# Transcription elongation factor SPT4 (supt4h1), Danio rerio

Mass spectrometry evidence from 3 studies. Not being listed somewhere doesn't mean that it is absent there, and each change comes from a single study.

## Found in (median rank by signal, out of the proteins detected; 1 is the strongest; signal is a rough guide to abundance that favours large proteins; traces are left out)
* PAC2 cells; no. 2300 of 6400 (1 study)
* embryo; no. 2800 of 5700 (2 studies, 2600 to 3100)

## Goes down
* zebrafish PAC2 embryonic cell line cultured cells; day 28 (late stationary phase) vs day 4 (early exponential phase): 1.7-fold (n=3)